# PHIKZ086 (Q8SD76) in Pseudomonas phage phiKZ

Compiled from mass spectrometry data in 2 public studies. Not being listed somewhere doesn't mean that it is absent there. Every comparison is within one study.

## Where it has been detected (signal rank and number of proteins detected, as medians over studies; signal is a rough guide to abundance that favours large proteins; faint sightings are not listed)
cultured cells (Pseudomonas aeruginosa with Pseudomonas phage phiKZ) — #600 of 3000 (2 studies, 340 to 860)
cultured cells — #1800 of 3300 (1 study)

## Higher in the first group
phiKZ infection (5 min) vs uninfected, without Juk [Pseudomonas aeruginosa cells grown in culture]: 4.5-fold (n=3)